# Sinapaldehyde

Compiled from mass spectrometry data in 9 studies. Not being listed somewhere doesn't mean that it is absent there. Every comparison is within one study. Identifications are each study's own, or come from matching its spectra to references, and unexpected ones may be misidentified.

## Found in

• mixed tissues (Ardisia japonica): 1 study
• several tissues (Callistemon rigidus): 1 study
• plant tissue (Cercis glabra): 1 study
• plant tissue (Clematis chinensis): 1 study
• plant tissue (Coptis chinensis): 1 study
• mother bulb (Corydalis yanhusuo): 1 study
• son bulb (Corydalis yanhusuo): 1 study
• fruit (Eriobotrya japonica): 1 study
• plant tissue (Hemerocallis fulva): 1 study
• lettuce (Lactuca sativa): 1 study
• plant tissue (Laurus nobilis): 1 study
• whole plant (Leonurus japonicus): 1 study
• mixed tissues (Oryza sativa): 1 study
• plant tissue (Persicaria chinensis): 1 study
• fruit (Phoenix dactylifera): 1 study
• plant tissue (Platycodon grandiflorus): 1 study
• fruit (Prunus armeniaca): 1 study
• mixed tissues (Sagittaria trifolia): 1 study
• plant tissue (Scutellaria barbata): 1 study
• plant tissue (Selaginella moellendorffii): 1 study
• several tissues (Solidago canadensis): 1 study
• plant tissue (Stachyurus yunnanensis): 1 study
• plant tissue (Stemona japonica): 1 study
• wood (microbial community): 1 study
• environmental samples (microbial community): 1 study

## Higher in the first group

• maturity period vs expansion period [son bulbs of field-grown Corydalis yanhusuo]: 2.6× (n=3)

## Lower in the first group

• BnaMYB52 knockout vs wild type [mature seeds of Brassica napus (Westar background)]: 1.6× (n=4)